# Pseudomonas putida algN – Sigma factor algU regulatory protein AlgN

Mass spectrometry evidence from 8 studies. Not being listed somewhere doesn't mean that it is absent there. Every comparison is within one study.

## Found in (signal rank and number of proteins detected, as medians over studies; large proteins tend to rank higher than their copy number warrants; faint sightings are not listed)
• cultured cells [no. 840 of 1900 (6 studies, 560 to 1000)]

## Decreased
• membrane-enriched fraction of cultured Pseudomonas putida BIRD-1 ΔaepXVW mutant cells; 2-aminoethylphosphonate as sole phosphorus source vs low phosphate: 12x (n=3)
• engineered Pseudomonas putida KT2440 strain 2162 cells; gacA deletion vs parent strain: 1.8x (n=4)
• genome-reduced Pseudomonas putida KT2440 SEM1.4 cells grown on acetate minimal medium; acetate-evolved clone vs parental strain, both grown in 100 mM acetate: 4.3x (n=4)